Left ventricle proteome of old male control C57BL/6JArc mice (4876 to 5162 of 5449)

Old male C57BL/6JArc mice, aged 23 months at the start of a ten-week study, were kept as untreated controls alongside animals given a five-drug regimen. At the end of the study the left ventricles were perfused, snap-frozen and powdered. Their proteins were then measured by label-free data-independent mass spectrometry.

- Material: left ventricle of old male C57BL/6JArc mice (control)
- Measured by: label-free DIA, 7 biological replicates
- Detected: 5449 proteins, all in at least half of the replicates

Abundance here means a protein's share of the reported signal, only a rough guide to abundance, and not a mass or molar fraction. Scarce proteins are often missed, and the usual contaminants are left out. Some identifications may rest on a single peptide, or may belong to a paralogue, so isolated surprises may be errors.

rank	gene	protein id	amount (ppm)
4876	Nhlrc1	Q8BR37	2.2
4877	Prkag2	Q91WG5	2.1
4878	Hlcs	Q920N2	2.1
4879	Selenop	P70274	2.1
4880	Galnt1	O08912	2.1
4881	Tfeb	Q9R210	2.1
4882	Irak1	Q62406	2.1
4883	Cep68	Q8C0D9	2.1
4884	Tmem9b	Q9JJR8	2.1
4885	Ngp	O08692	2.1
4886	Akap8	Q9DBR0	2.1
4887	Rpap1	Q80TE0	2.1
4888	Syvn1	Q9DBY1	2.1
4889	Nfkbia	Q9Z1E3	2.1
4890	Arhgap27	A2AB59	2.1
4891	Nubp1	Q9R060	2.1
4892	Stag1	Q9D3E6	2.1
4893	Smoc2	Q8CD91	2.1
4894	P01671	P01671	2.1
4895	Rgcc	Q9DBX1	2.1
4896	Fbxo21	Q8VDH1	2.1
4897	Adissp	Q9D1K7	2.1
4898	Tax1bp1	Q3UKC1	2.1
4899	Scarb1	Q61009	2.1
4900	Stk25	Q9Z2W1	2.1
4901	Homer3	Q99JP6	2.1
4902	Ednra	Q61614	2.1
4903	Atp11c	Q9QZW0	2.1
4904	Ctnnbl1	Q9CWL8	2.1
4905	Naaa	Q9D7V9	2.1
4906	Washc1	Q8VDD8	2.1
4907	Rnf213	E9Q555	2.1
4908	Gba2	Q69ZF3	2.1
4909	Gemin5	Q8BX17	2.1
4910	Micall1	Q8BGT6	2.1
4911	Sugp2	Q8CH09	2.1
4912	Atp6v0a2	P15920	2.1
4913	Neurl2	Q9D0S4	2.1
4914	Ptpn6	P29351	2
4915	Atp2c1	Q80XR2	2
4916	Fkbp10	Q61576	2
4917	Mef2d	Q63943	2
4918	Acsl3	Q9CZW4	2
4919	Arid1b	E9Q4N7	2
4920	Plekha1	Q8BUL6	2
4921	Ube2j2	Q6P073	2
4922	Slc9a6	A1L3P4	2
4923	Exosc1	Q9DAA6	2
4924	Pip4p1	Q3TWL2	2
4925	Zfand2b	Q91X58	2
4926	Llgl1	Q80Y17	2
4927	Nrip2	Q9JHR9	2
4928	Wdr44	Q6NVE8	2
4929	Unc45a	Q99KD5	2
4930	Erbin	Q80TH2	2
4931	Retn	Q99P87	2
4932	Eps8	Q08509	2
4933	Ifitm2	Q99J93	2
4934	Bnip2	O54940	2
4935	Znrd2	P56873	2
4936	Nup37	Q9CWU9	2
4937	Ppp4r1	Q8K2V1	2
4938	Znf706	Q9D115	2
4939	Man2a1	P27046	2
4940	Rbsn	Q80Y56	2
4941	Myo5b	P21271	1.9
4942	Gcc2	Q8CHG3	1.9
4943	Jmy	Q9QXM1	1.9
4944	Commd8	Q9CZG3	1.9
4945	Mrc2	Q64449	1.9
4946	Tsc1	Q9EP53	1.9
4947	Vps50	Q8CI71	1.9
4948	Dmxl1	Q6PNC0	1.9
4949	Cfap210	A0JLY1	1.9
4950	Znf330	Q922H9	1.9
4951	Calcrl	Q9R1W5	1.9
4952	Zyg11b	Q3UFS0	1.9
4953	Fbxl20	Q9CZV8	1.9
4954	Mgrn1	Q9D074	1.9
4955	Mpp7	Q8BVD5	1.9
4956	Cdk11b	P24788	1.9
4957	Ppp1r18	Q8BQ30	1.9
4958	Cog3	Q8CI04	1.9
4959	Tbc1d17	Q8BYH7	1.9
4960	Ntan1	Q64311	1.9
4961	Mcfd2	Q8K5B2	1.9
4962	Bcas2	Q9D287	1.9
4963	Fen1	P39749	1.9
4964	Patl1	Q3TC46	1.9
4965	Selenoh	Q3UQA7	1.9
4966	Clip2	Q9Z0H8	1.9
4967	Tradd	Q3U0V2	1.9
4968	Fto	Q8BGW1	1.9
4969	Auts2	A0A087WPF7	1.9
4970	Golt1b	Q9CR60	1.8
4971	Cyria	Q8BHZ0	1.8
4972	Alg9	Q8VDI9	1.8
4973	Cnot2	Q8C5L3	1.8
4974	Chrm2	Q9ERZ4	1.8
4975	Elp3	Q9CZX0	1.8
4976	Camk2b	P28652	1.8
4977	Abca6	Q8K441	1.8
4978	Cggbp1	Q8BHG9	1.8
4979	Crybg3	Q80W49	1.8
4980	Nova2	A0A1W2P872	1.8
4981	Hip1r	Q9JKY5	1.8
4982	Setd6	Q9CWY3	1.8
4983	Rnf207	Q3V3A7	1.8
4984	Gigyf2	Q6Y7W8	1.8
4985	Wdr81	Q5ND34	1.8
4986	Gid8	Q9D7M1	1.8
4987	Slc2a3	P32037	1.8
4988	Lrch1	P62046	1.8
4989	Pacs2	Q3V3Q7	1.8
4990	Tp53bp1	P70399	1.8
4991	Ube2j1	Q9JJZ4	1.8
4992	Ppfia2	Q8BSS9	1.8
4993	Rab13	Q9DD03	1.8
4994	Asb14	Q8C6Y6	1.8
4995	Slc39a14	Q75N73	1.8
4996	Cyb5d2	Q5SSH8	1.8
4997	P3h1	Q3V1T4	1.8
4998	Cnot9	Q9JKY0	1.8
4999	Coa8	Q9CQW7	1.8
5000	Rbm42	Q91V81	1.8
5001	Zfyve21	Q8VCM3	1.8
5002	Trim63	Q38HM4	1.8
5003	Asb8	Q91ZT9	1.8
5004	Ulk3	Q3U3Q1	1.8
5005	Arl6	O88848	1.8
5006	Dus3l	Q91XI1	1.8
5007	Rrs1	Q9CYH6	1.8
5008	Nelfb	Q8C4Y3	1.8
5009	Svip	Q3UZP4	1.8
5010	Bpnt2	Q80V26	1.8
5011	Hdac1	O09106	1.7
5012	Gtf2a1	Q99PM3	1.7
5013	Mmrn1	B2RPV6	1.7
5014	Paqr9	Q6TCG2	1.7
5015	Mrs2	Q5NCE8	1.7
5016	Pfdn6	Q03958	1.7
5017	Plxnb1	Q8CJH3	1.7
5018	Vps41	Q5KU39	1.7
5019	Wdr18	Q4VBE8	1.7
5020	Nck2	O55033	1.7
5021	Sulf2	Q8CFG0	1.7
5022	Map3k4	O08648	1.7
5023	Fastkd5	Q7TMV3	1.7
5024	Shoc2	O88520	1.7
5025	Dpy19l1	A6X919	1.7
5026	Pcid2	Q8BFV2	1.7
5027	Cfdp1	O88271	1.7
5028	Pex26	Q8BGI5	1.7
5029	Frmd8	Q3UFK8	1.7
5030	Cdkn2aip	Q8BI72	1.7
5031	Tsc22d2	E9Q7M2	1.7
5032	Nme6	O88425	1.7
5033	Plscr4	P58196	1.7
5034	Abi3	Q8BYZ1	1.7
5035	Arfrp1	Q8BXL7	1.7
5036	Nob1	Q8BW10	1.7
5037	Myo3b	Q1EG27	1.7
5038	Dnal4	Q9DCM4	1.7
5039	Gbp5	Q8CFB4	1.7
5040	Tm4sf1	Q64302	1.7
5041	Arsa	P50428	1.7
5042	Pxk	Q8BX57	1.7
5043	Las1l	A2BE28	1.7
5044	Cpsf4	Q8BQZ5	1.7
5045	Ighv3-6	P18531	1.7
5046	P01674	P01674	1.6
5047	Ppp1r9b	Q6R891	1.6
5048	Camp	P51437	1.6
5049	Abca8b	Q8K440	1.6
5050	Neu3	Q9JMH7	1.6
5051	Vps26c	O35075	1.6
5052	Q9CWU4	Q9CWU4	1.6
5053	Treml1	Q8K558	1.6
5054	Ppp1r8	Q8R3G1	1.6
5055	Exosc10	P56960	1.6
5056	Rab28	Q99KL7	1.6
5057	Eloa	Q8CB77	1.6
5058	Saa4	P31532	1.6
5059	Ppp4c	P97470	1.6
5060	Extl2	Q9ES89	1.6
5061	Kdr	P35918	1.6
5062	Slc25a25	A2ASZ8	1.6
5063	Gng2	P63213	1.6
5064	Rmc1	Q8VC42	1.6
5065	Xrcc4	Q924T3	1.6
5066	Igf2bp2	Q5SF07	1.6
5067	Arfgap3	Q9D8S3	1.6
5068	Nat9	Q3UG98	1.6
5069	Nsun6	Q7TS68	1.6
5070	Gp1bb	P56400	1.6
5071	Tomm6	Q9CQN3	1.6
5072	Rasgrp2	Q9QUG9	1.6
5073	Gpr157	Q8C206	1.6
5074	Rps6ka2	Q9WUT3	1.6
5075	Pdss1	Q33DR2	1.6
5076	Pes1	Q9EQ61	1.6
5077	Adcy9	P51830	1.6
5078	Tmbim1	Q8BJZ3	1.6
5079	Polr2g	P62488	1.6
5080	Ptp4a2	O70274	1.5
5081	Ndufa4l2	Q4FZG9	1.5
5082	Pcolce	Q61398	1.5
5083	Epx	P49290	1.5
5084	Pex13	Q9D0K1	1.5
5085	Dnajc9	Q91WN1	1.5
5086	Rusf1	Q91W34	1.5
5087	Bnip3l	Q9Z2F7	1.5
5088	Pum2	Q80U58	1.5
5089	Tgfbr3	O88393	1.5
5090	Maged1	Q9QYH6	1.5
5091	Letmd1	Q924L1	1.5
5092	Aven	Q9D9K3	1.5
5093	Ap4m1	Q9JKC7	1.5
5094	Eogt	Q8BYW9	1.5
5095	Lrsam1	Q80ZI6	1.5
5096	Rbm22	Q8BHS3	1.5
5097	Pafah2	Q8VDG7	1.5
5098	Ngrn	Q99KS2	1.5
5099	Ddhd2	Q80Y98	1.5
5100	Pja2	Q80U04	1.5
5101	Prmt3	Q922H1	1.5
5102	Heatr5a	Q5PRF0	1.5
5103	Pcif1	P59114	1.5
5104	Rarres2	Q9DD06	1.5
5105	Lig3	P97386	1.5
5106	Rapgef3	Q8VCC8	1.5
5107	Pex11g	Q6P6M5	1.5
5108	Plekhf2	Q91WB4	1.5
5109	Parp14	Q2EMV9	1.5
5110	Atg13	Q91YI1	1.5
5111	Scyl1	Q9EQC5	1.4
5112	Trim12a	Q99PQ1	1.4
5113	Arl15	Q8BGR6	1.4
5114	Gpr107	Q8BUV8	1.4
5115	Usp25	P57080	1.4
5116	Ltn1	Q6A009	1.4
5117	Rasa3	Q60790	1.4
5118	Eipr1	Q8K0G5	1.4
5119	Tab1	Q8CF89	1.4
5120	Tprkb	Q8QZZ7	1.4
5121	Cul7	Q8VE73	1.4
5122	Ranbp9	P69566	1.4
5123	Foxo3	Q9WVH4	1.4
5124	Idua	P48441	1.4
5125	Mbd1	Q9Z2E2	1.4
5126	Pyroxd1	Q3TMV7	1.4
5127	Psat1	Q99K85	1.4
5128	Lmbrd1	Q8K0B2	1.4
5129	Alg2	Q9DBE8	1.4
5130	Tmem214	Q8BM55	1.4
5131	Tomm7	Q9D173	1.4
5132	Aspa	Q8R3P0	1.4
5133	Ctdp1	Q7TSG2	1.4
5134	Snx15	Q91WE1	1.4
5135	Sil1	Q9EPK6	1.4
5136	P01746	P01746	1.4
5137	Mettl16	Q9CQG2	1.4
5138	Ehbp1	Q69ZW3	1.4
5139	Nop2	Q922K7	1.4
5140	Dusp22	Q99N11	1.4
5141	Camsap1	A2AHC3	1.4
5142	Thumpd3	P97770	1.4
5143	Gak	Q99KY4	1.4
5144	Nudt16l1	Q8VHN8	1.4
5145	Akap7	Q7TN79	1.4
5146	Cdk9	Q99J95	1.4
5147	Slc30a1	Q60738	1.4
5148	Nxf1	Q99JX7	1.4
5149	Slc66a3	Q8C6U2	1.4
5150	Rps6ka4	Q9Z2B9	1.4
5151	Ndc1	Q8VCB1	1.4
5152	Fbxo4	Q8CHQ0	1.4
5153	Chlsn	Q9CXL3	1.3
5154	Synrg	Q5SV85	1.3
5155	Ubtd1	Q91WB7	1.3
5156	Tor1b	Q9ER41	1.3
5157	Arhgap12	Q8C0D4	1.3
5158	Akap8l	Q9R0L7	1.3
5159	Ppig	A2AR02	1.3
5160	Snap91	Q61548	1.3
5161	Wdr12	Q9JJA4	1.3
5162	Nagpa	Q8BJ48	1.3